# Plasmodium falciparum PF3D7_0318400 (Uncharacterized protein)

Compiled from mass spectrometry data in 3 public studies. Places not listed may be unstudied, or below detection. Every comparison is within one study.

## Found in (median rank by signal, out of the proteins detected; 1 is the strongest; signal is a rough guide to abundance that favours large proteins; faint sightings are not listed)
• stage V gametocytes; no. 1500 of 2300 (1 study)
• cultured cells; no. 2600 of 4100 (1 study)

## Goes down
• GID2 knockout vs wild type [Plasmodium falciparum parasites in cultured human red blood cells, whole cell lysate]: 1.7x (n=5)
• GD1 knockout vs wild type, day 5 [Plasmodium falciparum gametocytes in cultured human red blood cells]: 4.9x (n=5)
• DPL deletion vs wild type, day 6 [Plasmodium falciparum IGP2 gametocytes in cultured human red blood cells]: 5.5x (n=4)
• DPL deletion vs wild type, day 9 [Plasmodium falciparum IGP2 gametocytes in cultured human red blood cells]: 6.7x (n=4)
• DPL deletion vs wild type, day 12 [Plasmodium falciparum IGP2 gametocytes in cultured human red blood cells]: 9.4x (n=4)

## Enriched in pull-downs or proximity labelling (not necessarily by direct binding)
• SPM3-BirA*-GFP pull-down vs parental control pull-down [streptavidin pull-downs from Plasmodium falciparum 3D7-iGP stage III gametocytes grown in human erythrocytes]: 2.7x (n=3)